## Drosophila melanogaster 14-3-3epsilon-RD AT09839p

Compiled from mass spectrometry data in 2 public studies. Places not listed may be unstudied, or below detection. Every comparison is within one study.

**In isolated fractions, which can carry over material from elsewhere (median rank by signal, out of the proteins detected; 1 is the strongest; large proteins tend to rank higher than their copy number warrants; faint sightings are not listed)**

  embryo, nucleus — no. 160 of 3600 (1 study)

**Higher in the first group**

  salm knockdown vs wild type [indirect flight muscles of adult Drosophila melanogaster]: 1.6-fold (n=2)

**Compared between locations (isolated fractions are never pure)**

  jump muscle vs flight muscle [Drosophila melanogaster]: 1.4-fold higher (n=2)